# Targeted metabolites in serum of a human patient with neuropathy before oral L-serine treatment

Blood serum was taken from a person with a neuropathy before the start of a 52-week course of oral L-serine at doses up to 400 mg/kg/day. Oral L-serine is used in hereditary sensory neuropathy type 1 to limit formation of neurotoxic deoxysphingolipids, although the study does not name the neuropathy type. Small molecules were measured with a targeted panel by direct infusion triple quadrupole mass spectrometry.

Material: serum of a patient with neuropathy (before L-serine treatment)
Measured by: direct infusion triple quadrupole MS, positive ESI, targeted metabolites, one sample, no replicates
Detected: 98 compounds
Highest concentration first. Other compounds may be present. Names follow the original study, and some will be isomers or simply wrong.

Glutamine
Alanine
Valine
Proline
Acetoacetic acid
Glycine
Lysine
Taurine
Tyrosine
Threonine
Leucine
Arginine
Serine
Betaine
Creatine
Ornithine
Histidine
Cysteine
Phenylalanine
Creatinine
Carnitine
Choline
Isoleucine
Citrulline
Asparagine
Tryptophan
Glutamic acid
Chenodeoxycholic acid
Methionine
Sorbitol
Aspartic acid
myo-Inositol
CAR 2:0
gamma-Glutamylcysteine
Hippuric acid
Hydroxyproline
Succinic acid
Hypoxanthine
Xanthine
Phosphoethanolamine
S-Adenosylmethionine
Glucuronic acid
Sucrose
Guanidinoacetic acid
Allantoin
2-Aminoisobutyric acid
Aminoadipic acid
Kynurenine
SDMA
ADMA
UDP-Glucose
Dimethylglycine
Inosine
Uracil
CAR 3:0
Homogentisic acid
Cytidine
Glycocholic acid
Pantothenic acid
Carnosine
GABA
CAR 4:0
Deoxycytidine
CAR 8:0
CAR 12:0
Nicotinamide
Taurochenodeoxycholic acid
Ribose 5-phosphate
3-Hydroxyanthranilic acid
CAR 10:0
Spermidine
Guanosine
Xanthosine
CAR 5:0
CAR 6:0
5-Hydroxyindoleacetic acid
IMP
3-Hydroxykynurenine
Cytosine
4-Pyridoxic acid
CAR 16:0
5-Hydroxytryptophan
Taurocholic acid
Kynurenic acid
AMP
CAR 14:0
Cystathionine
S-Adenosylhomocysteine
cAMP
Neopterin
CAR 18:0
1-Methylhistamine
NAD+
cGMP
Adenosine
CAR 20:0
Normetanephrine
Adenine

Free amino acids dominate the ranking, led by glutamine, alanine and valine, which matches the usual composition of human serum; serine is detected at baseline. Direct infusion does not separate isomers, so assignments of compounds that share a mass, such as leucine and isoleucine, are less certain.